Danio rerio gadd45gip1 (Large ribosomal subunit protein mL64)

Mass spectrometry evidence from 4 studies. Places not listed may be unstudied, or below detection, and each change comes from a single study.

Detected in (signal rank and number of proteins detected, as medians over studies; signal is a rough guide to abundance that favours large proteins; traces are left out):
- larval trunk [#2400 of 5700 (1 study)]
- liver [#3100 of 5200 (1 study)]
- PAC2 cells [#3900 of 6400 (1 study)]
- embryo [#4400 of 7700 (1 study)]

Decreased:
- zebrafish PAC2 embryonic cell line cultured cells | day 28 (late stationary phase) vs day 4 (early exponential phase) | 1.5-fold (n=3)
- zebrafish PAC2 embryonic cell line cultured cells | day 18 (early stationary phase) vs day 7 (mid-exponential phase) | 1.6-fold (n=3)